Gallus gallus KIF5C Kinesin-like protein

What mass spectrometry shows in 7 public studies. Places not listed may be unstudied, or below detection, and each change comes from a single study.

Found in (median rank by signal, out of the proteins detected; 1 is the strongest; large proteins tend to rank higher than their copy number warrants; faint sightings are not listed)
  brain | no. 440 of 6300 (1 study)
  DT40 cells | no. 1400 of 6100 (1 study)
  chondrogenic micromass culture | no. 1500 of 5900 (1 study)
  embryonic fibroblasts | no. 940 of 2300 (1 study)
  bursa of Fabricius (Gallus gallus with Reticuloendotheliosis virus) | no. 1900 of 5600 (1 study)
  midbrain | no. 2100 of 5800 (1 study)

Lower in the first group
  day 6 vs day 1 of chondrogenic culture, in chondrogenic micromass cultures from chicken embryonic limb bud chondroprogenitor cells: 1.7× (n=3)

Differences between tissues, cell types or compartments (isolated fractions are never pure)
  migrasomes (trypsin) vs cell body, in Gallus gallus embryo cells: 1.5× higher (n=2)